== Glycine max LOC100527475 Nucleoside diphosphate kinase ==

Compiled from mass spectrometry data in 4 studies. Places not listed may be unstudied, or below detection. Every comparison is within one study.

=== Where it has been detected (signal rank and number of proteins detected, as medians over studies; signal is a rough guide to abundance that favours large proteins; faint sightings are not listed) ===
  leaf — #250 of 4000 (2 studies, 200 to 290)
  radicle — #370 of 3100 (1 study)
  leaf (Glycine max with Tetranychus urticae) — #260 of 840 (1 study)
  tofu — #620 of 1300 (1 study)
  miso (microbial community with Glycine max) — #600 of 1200 (1 study)